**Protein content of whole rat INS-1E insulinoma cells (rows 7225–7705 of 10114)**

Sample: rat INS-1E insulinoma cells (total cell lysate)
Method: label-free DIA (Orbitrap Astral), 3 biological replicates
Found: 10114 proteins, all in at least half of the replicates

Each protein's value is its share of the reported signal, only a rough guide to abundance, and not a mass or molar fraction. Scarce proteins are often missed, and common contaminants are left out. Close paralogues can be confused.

rank,gene,name,amount (ppm)
7225,Kank2,KN motif and ankyrin repeat domain-containing protein 2,4
7226,Sv2c,Synaptic vesicle glycoprotein 2C,4
7227,Usp38,ubiquitinyl hydrolase 1,4
7228,Smim8,Small integral membrane protein 8,4
7229,Nacad,NAC alpha domain containing,4
7230,Sgms1,Phosphatidylcholine:ceramide cholinephosphotransferase 1,4
7231,Gzf1,GDNF-inducible zinc finger protein 1,4
7232,Nlgn3,Neuroligin-3,4
7233,Ift52,Intraflagellar transport 52,4
7234,Zfp362,Zinc finger protein 362,4
7235,Usp6nl,USP6 N-terminal-like protein,4
7236,Nfkb2,Nuclear factor NF-kappa-B p100 subunit,4
7237,Rnf170,E3 ubiquitin-protein ligase RNF170,4
7238,Tmem231,Transmembrane protein 231,4
7239,Bbs10,Bardet-Biedl syndrome 10,4
7240,Nab2,Ngfi-A binding protein 2,3.9
7241,Hmg20b,High mobility group 20 B,3.9
7242,Tspyl2,Testis-specific Y-encoded-like protein 2,3.9
7243,Lrp12,Low-density lipoprotein receptor-related protein 12,3.9
7244,Gpr180,G protein-coupled receptor 180,3.9
7245,Cntrl,Centriolin,3.9
7246,Ccnb1,G2/mitotic-specific cyclin-B1,3.9
7247,B9d1,B9 domain-containing protein 1,3.9
7248,Fxn,"Frataxin, mitochondrial",3.9
7249,Msl1,Male-specific lethal 1 homolog,3.9
7250,Yipf1,Protein YIPF1,3.9
7251,Tango2,Transport and golgi organization 2 homolog,3.9
7252,Thbs3,Thrombospondin 3,3.9
7253,Mkrn1,RING-type E3 ubiquitin transferase,3.9
7254,Pepd,Xaa-Pro dipeptidase,3.9
7255,Ccdc117,Coiled-coil domain-containing protein 117,3.9
7256,Kcnh6,Voltage-gated inwardly rectifying potassium channel KCNH6,3.9
7257,Atp8a2,Phospholipid-transporting ATPase,3.9
7258,Urm1,Ubiquitin-related modifier 1,3.9
7259,Dcaf10,DDB1- and CUL4-associated factor 10,3.9
7260,Tsc22d2,"TSC22 domain family, member 2",3.9
7261,Mettl22,"Methyltransferase 22, Kin17 lysine",3.9
7262,Fam118a,"Family with sequence similarity 118, member A",3.9
7263,Tada1,Transcriptional adapter 1,3.9
7264,Rimbp3,RIMS binding protein 3,3.9
7265,Klhl26,Kelch-like family member 26,3.9
7266,Sfmbt1,Scm-like with four MBT domains protein 1,3.9
7267,Cd99,CD99 molecule (Xg blood group),3.9
7268,Grb14,Growth factor receptor bound protein 14,3.9
7269,Igfbp4,Insulin-like growth factor-binding protein 4,3.9
7270,Zfp212,Zinc finger protein 212,3.9
7271,Flvcr1,Choline/ethanolamine transporter FLVCR1,3.9
7272,Entr1,Endosome-associated-trafficking regulator 1,3.9
7273,Lcor,Ligand dependent nuclear receptor corepressor,3.9
7274,Wdr75,WD repeat-containing protein 75,3.9
7275,Borcs6,BLOC-1-related complex subunit 6,3.9
7276,Pgap3,Post-GPI attachment to proteins factor 3,3.8
7277,Calcoco1,Calcium-binding and coiled-coil domain-containing protein 1,3.8
7278,Rnpc3,RNA-binding region-containing protein 3,3.8
7279,Ssx2ip,Afadin- and alpha-actinin-binding protein,3.8
7280,Zmiz2,"Zinc finger, MIZ-type containing 2",3.8
7281,Gpcpd1,Glycerophosphocholine phosphodiesterase GPCPD1,3.8
7282,Rad51,DNA repair protein RAD51 homolog,3.8
7283,Gipr,Gastric inhibitory polypeptide receptor,3.8
7284,Washc2c,WASH complex subunit 2C,3.8
7285,Ccpg1,Cell cycle progression 1,3.8
7286,Aven,Apoptosis and caspase activation inhibitor,3.8
7287,Naaa,N-acylethanolamine-hydrolyzing acid amidase,3.8
7288,Ift172,Intraflagellar transport 172,3.8
7289,Ypel5,Protein yippee-like,3.8
7290,Maf1,Repressor of RNA polymerase III transcription MAF1 homolog,3.8
7291,Rev1,DNA repair protein REV1,3.8
7292,Astn1,Astrotactin 1,3.8
7293,Isca2,Iron-sulfur cluster assembly 2,3.8
7294,Serac1,Protein SERAC1,3.8
7295,Clcn2,Chloride channel protein 2,3.8
7296,Lactb,"Serine beta-lactamase-like protein LACTB, mitochondrial",3.8
7297,Gtdc1,tRNA-queuosine alpha-mannosyltransferase,3.8
7298,Adprm,"ADP-ribose/CDP-alcohol diphosphatase, manganese-dependent",3.8
7299,Dus1l,tRNA-dihydrouridine(16/17) synthase,3.8
7300,Amer2,APC membrane recruitment protein 2,3.8
7301,Gtpbp10,GTP-binding protein 10,3.8
7302,Slc35d1,Solute carrier family 35 member D1,3.8
7303,Epm2a,Laforin,3.8
7304,Plekhh3,Pleckstrin homology domain-containing family H member 3,3.8
7305,Fhl1,Four and a half LIM domains protein 1,3.8
7306,Tbc1d12,TBC1 domain family member 12,3.8
7307,Espl1,separase,3.8
7308,Rnf5,E3 ubiquitin-protein ligase RNF5,3.8
7309,Plek2,Pleckstrin-2,3.8
7310,Tmem185b,Transmembrane protein 185B,3.8
7311,Rpp14,Ribonuclease P/MRP subunit p14,3.8
7312,Ifi35,Interferon-induced protein 35,3.8
7313,Pcgf6,Polycomb group RING finger protein 6,3.8
7314,Tmem131l,Transmembrane protein 131-like,3.8
7315,ENSRNOG00000065389,Family with sequence similarity 186 member A,3.8
7316,Thumpd2,THUMP domain containing 2,3.8
7317,Eif1ad,Probable RNA-binding protein EIF1AD,3.7
7318,Neurod2,Neurogenic differentiation factor,3.7
7319,Calml4,Calmodulin-like protein 4,3.7
7320,Plin2,Perilipin,3.7
7321,Dcp2,Decapping mRNA 2,3.7
7322,Caskin1,Caskin-1,3.7
7323,Ctdsp1,protein-serine/threonine phosphatase,3.7
7324,Fbxl4,F-box/LRR-repeat protein 4,3.7
7325,Phf19,PHD finger protein 19,3.7
7326,Ccdc85c,Coiled-coil domain containing 85C,3.7
7327,Cep68,Centrosomal protein of 68 kDa,3.7
7328,Trim65,E3 ubiquitin-protein ligase TRIM65,3.7
7329,Fbxo4,F-box only protein 4,3.7
7330,Zbtb21,Zinc finger and BTB domain containing 21,3.7
7331,Nckipsd,NCK interacting protein with SH3 domain,3.7
7332,Cryba2,Beta-crystallin A2,3.7
7333,Kcnd1,A-type voltage-gated potassium channel KCND1,3.7
7334,Sc5d,Lathosterol oxidase,3.7
7335,Kcnb2,Potassium voltage-gated channel subfamily B member 2,3.7
7336,Dnttip2,"Deoxynucleotidyltransferase, terminal, interacting protein 2",3.7
7337,Tceanc,Transcription elongation factor A N-terminal and central domain containing,3.7
7338,Rnls,"Renalase, FAD-dependent amine oxidase",3.7
7339,Ndfip1,NEDD4 family-interacting protein 1,3.7
7340,Dlgap5,DLG associated protein 5,3.7
7341,Foxk2,Forkhead box K2,3.7
7342,Amot,Angiomotin,3.7
7343,Slc38a1,Sodium-coupled neutral amino acid symporter 1,3.7
7344,Wdtc1,WD and tetratricopeptide repeats protein 1,3.7
7345,Esrra,Steroid hormone receptor ERR1,3.7
7346,Diras2,DIRAS family GTPase 2,3.7
7347,Gpat4,Glycerol-3-phosphate acyltransferase 4,3.7
7348,Ralgdsl2,Ral guanine nucleotide dissociation stimulator like 2,3.7
7349,Rlf,RLF zinc finger,3.7
7350,Aplf,Aprataxin and PNK-like factor,3.7
7351,Mtfr2,Mitochondrial fission regulator 2,3.7
7352,Haus4,"HAUS augmin-like complex, subunit 4",3.7
7353,Gsta4,Glutathione S-transferase alpha-4,3.6
7354,Ash1l,Histone-lysine N-methyltransferase ASH1L,3.6
7355,Rhbdd3,Rhomboid domain-containing protein 3,3.6
7356,Gramd1c,GRAM domain containing 1C,3.6
7357,Nfatc3,"Nuclear factor of activated T-cells, cytoplasmic 3",3.6
7358,Bloc1s2,Biogenesis of lysosome-related organelles complex-1 subunit 2,3.6
7359,Fnip1,Folliculin interacting protein 1,3.6
7360,Tmem255a,Transmembrane protein 255A,3.6
7361,Chrnb2,Neuronal acetylcholine receptor subunit beta-2,3.6
7362,Haus5,"HAUS augmin-like complex, subunit 5",3.6
7363,Abhd15,Abhydrolase domain containing 15,3.6
7364,Mib2,E3 ubiquitin-protein ligase MIB2,3.6
7365,Isg20l2,Interferon-stimulated 20 kDa exonuclease-like 2,3.6
7366,Elmod2,ELMO domain containing 2,3.6
7367,Phf1,PHD finger protein 1,3.6
7368,Ect2,Protein ECT2,3.6
7369,Tsen2,tRNA-splicing endonuclease subunit Sen2,3.6
7370,Svbp,Small vasohibin-binding protein,3.6
7371,Nr1h2,Oxysterols receptor LXR-beta,3.6
7372,Cab39l,Calcium binding protein 39-like,3.6
7373,Mfsd5,Molybdate-anion transporter,3.6
7374,Angel2,Angel homolog 2,3.6
7375,Pi4k2b,Phosphatidylinositol 4-kinase type 2-beta,3.6
7376,Kctd1,Potassium channel tetramerization domain containing 1,3.6
7377,Trmt10b,tRNA methyltransferase 10 homolog B,3.6
7378,Mafk,MAF bZIP transcription factor K,3.6
7379,Trmu,Mitochondrial tRNA-specific 2-thiouridylase 1,3.6
7380,Znf689,Zinc finger protein 689,3.6
7381,Tspyl1,TSPY-like 1,3.6
7382,Rev3l,DNA polymerase zeta catalytic subunit,3.6
7383,Strip2,Striatin interacting protein 2,3.6
7384,Gemin8,Gem (nuclear organelle) associated protein 8,3.6
7385,Gins4,DNA replication complex GINS protein SLD5,3.6
7386,Synpo,Myozenin 3,3.6
7387,Fanca,FA complementation group A,3.6
7388,Kbtbd11,Kelch repeat and BTB domain containing 11,3.6
7389,Ptges3l,Prostaglandin E synthase 3 like,3.6
7390,Clstn3,Calsyntenin-3,3.6
7391,Kif14,Kinesin-like protein KIF14,3.6
7392,Sike1,Suppressor of IKBKE 1,3.6
7393,Patj,InaD-like protein,3.6
7394,Tmem230,Transmembrane protein 230,3.5
7395,Pcyt1b,choline-phosphate cytidylyltransferase,3.5
7396,Ccdc82,Coiled-coil domain-containing protein 82,3.5
7397,Syt1,Synaptotagmin-1,3.5
7398,Rit2,GTP-binding protein Rit2,3.5
7399,Pibf1,Progesterone immunomodulatory binding factor 1,3.5
7400,Gabrb3,Gamma-aminobutyric acid type A receptor subunit beta 3,3.5
7401,Blzf1,Golgin-45,3.5
7402,Cpeb3,Cytoplasmic polyadenylation element binding protein 3,3.5
7403,Mfsd4b4,Major facilitator superfamily domain containing 4B1,3.5
7404,Tbc1d31,TBC1 domain family member 31,3.5
7405,Loxl2,Lysyl oxidase homolog,3.5
7406,Cacna1c,Voltage-dependent L-type calcium channel subunit alpha,3.5
7407,Ddt,D-dopachrome decarboxylase,3.5
7408,Garem1,GRB2 associated regulator of MAPK1 subtype 1,3.5
7409,Crppa,D-ribitol-5-phosphate cytidylyltransferase,3.5
7410,Zftraf1,Zinc finger TRAF-type-containing protein 1,3.5
7411,Myo5b,Unconventional myosin-Vb,3.5
7412,Cdkn1b,Cyclin-dependent kinase inhibitor 1B,3.5
7413,Dus4l,tRNA-dihydrouridine synthase,3.5
7414,Mboat1,Membrane bound O-acyltransferase domain containing 1,3.5
7415,Pnpla7,lysophospholipase,3.5
7416,Trip10,Cdc42-interacting protein 4,3.5
7417,Tubgcp5,Gamma-tubulin complex component,3.5
7418,Ilrun,Protein ILRUN,3.5
7419,Fat3,Protocadherin Fat 3,3.5
7420,Abcb10,"ATP-binding cassette sub-family B member 10, mitochondrial",3.5
7421,Lrrc20,Leucine rich repeat containing 20,3.5
7422,Dnaaf2,Protein kintoun,3.5
7423,Usp42,Ubiquitin carboxyl-terminal hydrolase 42,3.5
7424,Bcl7b,BAF chromatin remodeling complex subunit BCL7B,3.5
7425,Zfp532,Zinc finger protein 532,3.5
7426,Zfp511,Zinc finger protein 511,3.5
7427,Ckap2l,Cytoskeleton associated protein 2-like,3.5
7428,Pias1,"Protein inhibitor of activated STAT, 1",3.5
7429,Cdca2,Cell division cycle associated 2,3.5
7430,Ninj1,Ninjurin-1,3.5
7431,Plxnb1,Plexin-B1,3.5
7432,Hdac7,Histone deacetylase,3.5
7433,Fam53a,Fam53a protein,3.5
7434,Prmt2,Protein arginine methyltransferase 2,3.5
7435,Cep120,Centrosomal protein of 120 kDa,3.5
7436,Zbtb14,Zinc finger and BTB domain-containing protein 14,3.5
7437,Mark1,Serine/threonine-protein kinase MARK1,3.5
7438,Eef1akmt1,EEF1A lysine methyltransferase 1,3.5
7439,Kif1b,Kinesin-like protein KIF1B,3.5
7440,Gamt,Guanidinoacetate N-methyltransferase,3.5
7441,Tanc1,Protein TANC2,3.4
7442,2610008E11Rikl,RIKEN cDNA 2610008E11 gene like,3.4
7443,Tlnrd1,Talin rod domain-containing protein 1,3.4
7444,Epb41l4a,Erythrocyte membrane protein band 4.1 like 4A,3.4
7445,Siah1,E3 ubiquitin-protein ligase SIAH1,3.4
7446,Sh3bp5l,SH3 domain-binding protein 5,3.4
7447,Tigd2,Tigger transposable element derived 2,3.4
7448,Cadm3,Cell adhesion molecule 3,3.4
7449,Clk1,dual-specificity kinase,3.4
7450,Zdhhc2,Palmitoyltransferase ZDHHC2,3.4
7451,Ret,Proto-oncogene tyrosine-protein kinase receptor Ret,3.4
7452,Whr1,Serine/threonine kinase 19,3.4
7453,Cdh23,Cadherin-23,3.4
7454,Camk2a,Calcium/calmodulin-dependent protein kinase type II subunit alpha,3.4
7455,Zmym6,Zinc finger MYM-type containing 6,3.4
7456,Slc17a7,Vesicular glutamate transporter 1,3.4
7457,Ctu1,Cytoplasmic tRNA 2-thiolation protein 1,3.4
7458,Bhlhe40,"Basic helix-loop-helix family, member e40",3.4
7459,Ccdc136,Coiled-coil domain containing 136,3.4
7460,Abca5,Cholesterol transporter ABCA5,3.4
7461,Phkb,Phosphorylase b kinase regulatory subunit,3.4
7462,Slc2a1,"Solute carrier family 2, facilitated glucose transporter member 1",3.4
7463,Zfp707l1,Zinc finger protein 707-like 1,3.4
7464,Gnptab,N-acetylglucosamine-1-phosphate transferase subunits alpha and beta,3.4
7465,Sdc4,Syndecan-4,3.4
7466,Pkp4,Plakophilin 4,3.4
7467,Cuedc1,CUE domain containing 1,3.4
7468,Tbrg1,Transforming growth factor beta regulator 1,3.4
7469,Zc3h13,Zinc finger CCCH type containing 13,3.4
7470,Prxl2b,Prostamide/prostaglandin F synthase,3.4
7471,Mbd5,Methyl-CpG-binding domain protein 5,3.4
7472,Dpf3,Double PHD fingers 3,3.4
7473,Ccser1,Coiled-coil serine-rich protein 1,3.4
7474,Cop1,"COP1, E3 ubiquitin ligase",3.4
7475,Rgp1,"RGP1 homolog, RAB6A GEF complex partner 1",3.4
7476,Slc25a14,Solute carrier family 25 member 14,3.4
7477,Tmem94,Transmembrane protein 94,3.3
7478,Il17ra,Interleukin 17 receptor A,3.3
7479,Tcf20,Transcription factor 20,3.3
7480,Mtmr14,Myotubularin related protein 14,3.3
7481,Myt1l,Myelin transcription factor 1-like protein,3.3
7482,Prdm10,PR domain zinc finger protein 10,3.3
7483,Mon1a,Vacuolar fusion protein MON1 homolog,3.3
7484,Bex2,Protein BEX2,3.3
7485,Sptan1,"Spectrin alpha chain, non-erythrocytic 1",3.3
7486,Osbpl5,Oxysterol-binding protein,3.3
7487,Ctns,"Cystinosin, lysosomal cystine transporter",3.3
7488,Slc44a4,Choline transporter-like protein 4,3.3
7489,Pdzrn4,PDZ domain containing RING finger 4,3.3
7490,Rimoc1,RAB7A interacting MON1-CCZ1 complex subunit 1,3.3
7491,Cd276,CD276 antigen,3.3
7492,Lrrtm4,Leucine-rich repeat transmembrane neuronal protein 4,3.3
7493,Copz2,Coatomer subunit zeta,3.3
7494,Cdr2l,Cerebellar degeneration-related protein 2-like,3.3
7495,Prorp,Mitochondrial ribonuclease P catalytic subunit,3.3
7496,Pygo2,Pygopus family PHD finger 2,3.3
7497,AABR07039336.2,Nucleosome assembly protein 1-like 2,3.3
7498,Gid8,GID complex subunit 8 homolog,3.3
7499,Phf14,PHD finger protein 14,3.3
7500,Cep135,Centrosomal protein 135,3.3
7501,Klhdc8b,Kelch domain-containing protein 8B,3.3
7502,Fggy,FGGY carbohydrate kinase domain containing,3.3
7503,Pcgf1,Polycomb group RING finger protein 1,3.3
7504,Asphd2,Aspartate beta-hydroxylase domain-containing protein 2,3.3
7505,Cbx2,Chromobox 2,3.3
7506,Topbp1,DNA topoisomerase II binding protein 1,3.3
7507,Macroh2a1,Core histone macro-H2A.1,3.3
7508,Zdhhc21,Palmitoyltransferase,3.3
7509,Trmt13,tRNA:m(4)X modification enzyme TRM13,3.3
7510,Klf10,Krueppel-like factor 10,3.3
7511,Q66H33,Uncharacterized protein C3orf38 homolog,3.3
7512,Med12l,Mediator complex subunit 12L,3.3
7513,Misp3,MISP family member 3,3.2
7514,Inf2,Inverted formin 2,3.2
7515,Igsf9b,Protein turtle homolog B,3.2
7516,Coa8,Cytochrome c oxidase assembly factor 8,3.2
7517,Neil1,DNA-(apurinic or apyrimidinic site) lyase,3.2
7518,Kdm7a,Lysine-specific demethylase 7A,3.2
7519,Odf2,Outer dense fiber protein 2,3.2
7520,Syt12,Synaptotagmin-12,3.2
7521,Tbc1d5,TBC1 domain family member 5,3.2
7522,Fkbp1b,Peptidyl-prolyl cis-trans isomerase FKBP1B,3.2
7523,Kcnh2,Voltage-gated inwardly rectifying potassium channel KCNH2,3.2
7524,Dctd,Deoxycytidylate deaminase,3.2
7525,Cspp1,Centrosome and spindle pole associated protein 1,3.2
7526,Tmem215,Transmembrane protein 215,3.2
7527,Ss18l1,Calcium-responsive transcription coactivator,3.2
7528,Mettl25b,Methyltransferase-like protein 25B,3.2
7529,Prr5,Proline-rich protein 5,3.2
7530,Cd55,CD55 molecule (Cromer blood group),3.2
7531,Smtn,Smoothelin,3.2
7532,Zfp142,Zinc finger protein 142,3.2
7533,Serf2,Small EDRK-rich factor 2,3.2
7534,Gstcd,Glutathione S-transferase C-terminal domain-containing protein,3.2
7535,Cracdl,CRACD like,3.2
7536,Tpcn1,Two pore calcium channel protein 1,3.2
7537,GIN1,Gypsy retrotransposon integrase-like protein 1,3.2
7538,Dot1l,"Histone-lysine N-methyltransferase, H3 lysine-79 specific",3.2
7539,Alg9,Mannosyltransferase,3.2
7540,Wdfy2,WD repeat and FYVE domain containing 2,3.2
7541,Sgcb,Beta-sarcoglycan,3.2
7542,Sat2,Spermidine/spermine N1-acetyltransferase family member 2,3.2
7543,Ppfia2,PTPRF interacting protein alpha 2,3.2
7544,Iqsec2,IQ motif and Sec7 domain ArfGEF 2,3.2
7545,Polr2i,DNA-directed RNA polymerase subunit,3.2
7546,Crip1,Cysteine-rich protein 1,3.2
7547,Syne3,"Spectrin repeat containing, nuclear envelope family member 3",3.2
7548,Cdc25b,M-phase inducer phosphatase 2,3.1
7549,Kansl2,KAT8 regulatory NSL complex subunit 2,3.1
7550,Chst1,Carbohydrate sulfotransferase 1,3.1
7551,Resf1,Retroelement silencing factor 1,3.1
7552,Parp2,Poly [ADP-ribose] polymerase,3.1
7553,Zswim1,"Zinc finger, SWIM-type containing 1",3.1
7554,Acsm3,"Acyl-coenzyme A synthetase ACSM3, mitochondrial",3.1
7555,Utp4,U3 small nucleolar RNA-associated protein 4 homolog,3.1
7556,Ppp1r14c,Protein phosphatase 1 regulatory subunit 14C,3.1
7557,Wee1,Wee1-like protein kinase,3.1
7558,Tmem104,Transmembrane protein 104,3.1
7559,Galnt11,Polypeptide N-acetylgalactosaminyltransferase 11,3.1
7560,Mpped2,Metallophosphoesterase MPPED2,3.1
7561,Rnf169,RING-type E3 ubiquitin transferase,3.1
7562,Lrrn1,Leucine-rich repeat neuronal protein 1,3.1
7563,Lysmd3,LysM and putative peptidoglycan-binding domain-containing protein 3,3.1
7564,Lrrc73,Leucine-rich repeat-containing protein 73,3.1
7565,Cptp,Ceramide-1-phosphate transfer protein,3.1
7566,Ern1,non-specific serine/threonine protein kinase,3.1
7567,Scly,Selenocysteine lyase,3.1
7568,Zfp26,Zinc finger protein 26,3.1
7569,Fdx1,"Adrenodoxin, mitochondrial",3.1
7570,Ift88,Intraflagellar transport 88,3.1
7571,Dalrd3,DALR anticodon-binding domain-containing protein 3,3.1
7572,H6pd,GDH/6PGL endoplasmic bifunctional protein,3.1
7573,Zfp605,Zinc finger protein 605,3.1
7574,Tusc2,"Tumor suppressor 2, mitochondrial calcium regulator",3.1
7575,Rpap2,RNA polymerase II subunit B1 CTD phosphatase Rpap2,3.1
7576,Pawr,Pro-apoptotic WT1 regulator,3.1
7577,Kndc1,Kinase non-catalytic C-lobe domain-containing protein 1,3.1
7578,Mrm2,"rRNA methyltransferase 2, mitochondrial",3.1
7579,Bicra,BRD4 interacting chromatin remodeling complex associated protein,3.1
7580,Sgk3,Serine/threonine-protein kinase Sgk3,3.1
7581,Med7,Mediator of RNA polymerase II transcription subunit 7,3.1
7582,Adat3,Probable inactive tRNA-specific adenosine deaminase-like protein 3,3.1
7583,Chd5,Chromodomain-helicase-DNA-binding protein 5,3.1
7584,Tnk1,Non-receptor tyrosine-protein kinase TNK1,3.1
7585,Mcph1,Microcephalin,3.1
7586,Cep112,Centrosomal protein 112,3.1
7587,Magi2,"Membrane associated guanylate kinase, WW and PDZ domain containing 2",3.1
7588,Bend3,BEN domain containing 3,3.1
7589,Ldhd,"Probable D-lactate dehydrogenase, mitochondrial",3
7590,Cdk17,Cyclin-dependent kinase 17,3
7591,Card10,"Caspase recruitment domain family, member 10",3
7592,Bid,BH3-interacting domain death agonist,3
7593,Trappc6a,Trafficking protein particle complex subunit 6A,3
7594,Ccdc85b,"FOS like 1, AP-1 transcription factor subunit",3
7595,Atp23,Mitochondrial inner membrane protease ATP23,3
7596,Tbc1d16,"TBC1 domain family, member 16",3
7597,Adprhl1,ADP-ribosylhydrolase like 1,3
7598,Rab31,Ras-related protein Rab-31,3
7599,Trub2,"Pseudouridylate synthase TRUB2, mitochondrial",3
7600,Prss23,Serine protease 23,3
7601,Timm8a,Mitochondrial import inner membrane translocase subunit Tim8 A,3
7602,Zfp777,Zinc finger protein 777,3
7603,Coq10a,"Coenzyme Q-binding protein COQ10 homolog B, mitochondrial",3
7604,Usp28,Ubiquitin carboxyl-terminal hydrolase 28,3
7605,Rrn3,"RRN3 homolog, RNA polymerase I transcription factor",3
7606,Cdc45,Cell division cycle 45,3
7607,Mtnap1,Mitochondrial nucleoid associated protein 1,3
7608,Elac1,Zinc phosphodiesterase ELAC protein 1,3
7609,Zfp334,Zinc finger protein 334,3
7610,Nbl1,Neuroblastoma suppressor of tumorigenicity 1,3
7611,Acd,Adrenocortical dysplasia protein homolog,3
7612,Rpgrip1l,Rpgrip1-like,3
7613,Arhgap27,Rho GTPase activating protein 27,3
7614,Ucp2,Dicarboxylate carrier UCP2,3
7615,Lysmd4,LysM and putative peptidoglycan-binding domain-containing protein 4,3
7616,Ankrd29,Ankyrin repeat domain 29,3
7617,Slc25a31,ADP/ATP translocase,3
7618,Ttc8,Tetratricopeptide repeat domain 8,3
7619,Cibar1,CBY1 interacting BAR domain containing 1,3
7620,Cenpv,Centromere protein V,3
7621,Ank1,Ankyrin 1,3
7622,Tyw5,tRNA-yW synthesizing protein 5,3
7623,Snx14,Sorting nexin 14,3
7624,Mcc,MCC regulator of WNT signaling pathway,3
7625,Dis3l,DIS3-like exonuclease 1,3
7626,Mtmr12,Myotubularin-related protein 12,3
7627,Abca6,ATP binding cassette subfamily A member 6,3
7628,Dpy19l4,Dpy-19 like 4,3
7629,Brwd1,Bromodomain and WD repeat-containing protein 1,3
7630,Hps6,BLOC-2 complex member HPS6,3
7631,Slc52a2,"Solute carrier family 52, riboflavin transporter, member 2",3
7632,Ndrg2,Protein NDRG2,2.9
7633,Pex12,Peroxisome assembly protein 12,2.9
7634,ENSRNOG00000063117,LINE-1 retrotransposable element ORF1 protein,2.9
7635,Slc25a32,Solute carrier family 25 member 32,2.9
7636,Lamb3,Laminin subunit beta 3,2.9
7637,Rtn4rl1,Reticulon 4 receptor-like 1,2.9
7638,Rtel1,Regulator of telomere elongation helicase 1,2.9
7639,Ap5m1,AP-5 complex subunit mu-1,2.9
7640,Plekhm2,Pleckstrin homology domain-containing family M member 2,2.9
7641,Nckap5l,NCK-associated protein 5-like,2.9
7642,Rfx5,Regulatory factor X5,2.9
7643,LOC134486765,TRPM8 channel associated factor 2C,2.9
7644,Tmem98,Transmembrane protein 98,2.9
7645,Rnf138,E3 ubiquitin-protein ligase RNF138,2.9
7646,Fzd2,Frizzled-2,2.9
7647,Dok1,Docking protein 1,2.9
7648,Cep76,Centrosomal protein of 76 kDa,2.9
7649,Pde11a,"Dual 3',5'-cyclic-AMP and -GMP phosphodiesterase 11A",2.9
7650,Tmem135,Transmembrane protein 135,2.9
7651,Them7,Thioesterase superfamily member 7,2.9
7652,Sstr2,Somatostatin receptor type 2,2.9
7653,Fam171a1,"Family with sequence similarity 171, member A1",2.9
7654,Pde1b,"Dual specificity calcium/calmodulin-dependent 3',5'-cyclic nucleotide phosphodiesterase 1B",2.9
7655,Celf6,"CUGBP, Elav-like family member 6",2.9
7656,Rsad1,Radical S-adenosyl methionine domain-containing protein,2.9
7657,Commd8,COMM domain containing 8,2.9
7658,Stk16,Serine/threonine-protein kinase 16,2.9
7659,Prodh,Proline dehydrogenase,2.9
7660,A0ABK0LR25,Uncharacterized protein,2.9
7661,Ptcd1,"Pentatricopeptide repeat-containing protein 1, mitochondrial",2.9
7662,Rassf5,Ras association domain-containing protein 5,2.9
7663,Kctd14,Potassium channel tetramerization domain containing 14,2.9
7664,Aff1,ALF transcription elongation factor 1,2.9
7665,Plekhd1,Pleckstrin homology domain-containing family D member 1,2.9
7666,Slc25a30,Kidney mitochondrial carrier protein 1,2.9
7667,Mis18a,Protein Mis18-alpha,2.9
7668,Lamtor5,Ragulator complex protein LAMTOR5,2.9
7669,Supt3h,"SPT3 homolog, SAGA and STAGA complex component",2.9
7670,Atf7ip2,Activating transcription factor 7 interacting protein 2,2.9
7671,Lgals8,Galectin,2.9
7672,Fn3k,protein-ribulosamine 3-kinase,2.9
7673,Cdpf1,Cysteine-rich DPF motif domain-containing protein 1,2.9
7674,Pcdhgc5,"Protocadherin gamma subfamily B, 7",2.9
7675,Myorg,Myogenesis-regulating glycosidase,2.9
7676,Pced1b,PC-esterase domain containing 1B,2.9
7677,Trak1,Trafficking kinesin protein 1,2.8
7678,Dynlt3,Dynein light chain Tctex-type 3,2.8
7679,Ankrd49,Ankrd49 protein,2.8
7680,Rad1,Cell cycle checkpoint protein RAD1,2.8
7681,Casp8ap2,CASP8-associated protein 2,2.8
7682,Kif3c,Kinesin-like protein KIF3C,2.8
7683,Ice2,Interactor of little elongation complex ELL subunit 2,2.8
7684,Ropn1l,Ropporin-1-like protein,2.8
7685,Pts,6-pyruvoyl tetrahydrobiopterin synthase,2.8
7686,Chek1,Serine/threonine-protein kinase Chk1,2.8
7687,Dffa,DNA fragmentation factor subunit alpha,2.8
7688,Ep300,histone acetyltransferase,2.8
7689,Ifngr1,Interferon gamma receptor 1,2.8
7690,Fam151b,"Family with sequence similarity 151, member B",2.8
7691,Fhip2b,FHF complex subunit HOOK interacting protein 2B,2.8
7692,Rbis,Ribosomal biogenesis factor,2.8
7693,Borcs8,BLOC-1 related complex subunit 8,2.8
7694,Tmem129,Tmem129 protein,2.8
7695,Gjd2,Gap junction delta-2 protein,2.8
7696,Top1mt,"DNA topoisomerase I, mitochondrial",2.8
7697,Tinf2,TERF1 interacting nuclear factor 2,2.8
7698,Erc2,ELKS/RAB6-interacting/CAST family member 2,2.8
7699,Zfand2b,AN1-type zinc finger protein 2B,2.8
7700,Lrrcc1,Leucine-rich repeat and coiled-coil domain-containing protein 1,2.8
7701,Zdhhc24,Probable palmitoyltransferase ZDHHC24,2.8
7702,Tp53bp2,"Tumor protein p53 binding protein, 2",2.8
7703,Zswim9,Zinc finger SWIM-type containing 9,2.8
7704,Diablo,Direct IAP-binding protein with low pI,2.8
7705,Polr2j,RNA polymerase II subunit J,2.8